Cpa4 (Carboxypeptidase A4), Mus musculus [Q6P8K8]

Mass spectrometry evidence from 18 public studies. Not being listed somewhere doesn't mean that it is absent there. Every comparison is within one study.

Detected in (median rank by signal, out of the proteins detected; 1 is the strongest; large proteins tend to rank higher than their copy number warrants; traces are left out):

• paw skin [rank 490 of 6900 (2 studies, 340 to 640)]
• saliva [rank 330 of 2700 (1 study)]
• forepaw [rank 970 of 3500 (1 study)]
• skin [rank 1100 of 2700 (3 studies, 950 to 1500)]
• astrocytes [rank 1900 of 6200 (1 study)]
• morula [rank 2100 of 4300 (2 studies, 670 to 3600)]
• NIH-3T3 cells [rank 2500 of 5700 (1 study)]
• back skin [rank 2300 of 3600 (1 study)]
• MII oocytes [rank 2700 of 4200 (2 studies, 1800 to 3600)]
• stomach [rank 3700 of 7700 (3 studies, 1700 to 4000)]

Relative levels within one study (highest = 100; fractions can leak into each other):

• 4-cell embryo 100, MII oocytes 52, late 1-cell embryo 42, morula 36, down to 8-cell embryo 27
• paw skin 100

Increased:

• imiquimod with vehicle gel vs vehicle gel only [back skin of adult mice]: 1.8-fold (n=6)
• cold (5 °C) vs thermoneutral (30 °C), 3 weeks [subcutaneous white adipose tissue of male C57BL/6J mice]: 4.6-fold (n=5)

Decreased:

• zileuton vs vehicle gel, both with imiquimod [back skin of adult mice]: 1.5-fold (n=6)

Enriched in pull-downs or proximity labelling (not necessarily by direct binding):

• FAM134B1/FAM134B2 complex pull-down vs uninduced control [BiCAP GFP-trap pull-downs of FAM134B1-Venus fragment complexes from C2C12 myotubes]: 3.6-fold (n=4)
• PSD95 turboID vs cytosolic turboID [streptavidin pull-downs of biotinylated proteins from mouse cortical neurons]: quantified only in PSD95 turboID (n=2)
• PSD95 turboID vs no turboID [streptavidin pull-downs of biotinylated proteins from mouse cortical neurons]: quantified only in PSD95 turboID (n=2)